# Gallus gallus Ethylmalonyl-CoA decarboxylase (ECHDC1)

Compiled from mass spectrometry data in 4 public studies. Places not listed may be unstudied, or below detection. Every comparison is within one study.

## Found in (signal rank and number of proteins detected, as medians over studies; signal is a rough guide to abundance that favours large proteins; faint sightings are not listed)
liver [#1000 of 5300 (1 study)]
DT40 cells [#3100 of 6100 (1 study)]
chondrogenic micromass culture [#3900 of 5900 (1 study)]

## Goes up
day 15 vs day 1 of chondrogenic culture [chondrogenic micromass cultures from chicken embryonic limb bud chondroprogenitor cells]: 1.7-fold (n=3)
day 6 vs day 1 of chondrogenic culture [chondrogenic micromass cultures from chicken embryonic limb bud chondroprogenitor cells]: 1.7-fold (n=3)

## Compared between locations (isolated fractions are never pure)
migrasomes (trypsin) vs cell body [Gallus gallus embryo cells]: 1.7-fold higher (n=2)